**Oryza sativa Os04g0117900 (Os04g0117900 protein)**

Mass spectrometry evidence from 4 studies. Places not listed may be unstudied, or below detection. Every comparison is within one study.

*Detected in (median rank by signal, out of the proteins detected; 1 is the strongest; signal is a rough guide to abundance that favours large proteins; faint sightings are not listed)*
- shoot  #1500 of 4300 (1 study)
- shoot (Oryza sativa with Rhizoctonia solani)  #1500 of 4300 (1 study)
- seedling  #1500 of 4200 (1 study)
- leaf  #3800 of 8200 (2 studies, 3100 to 4500)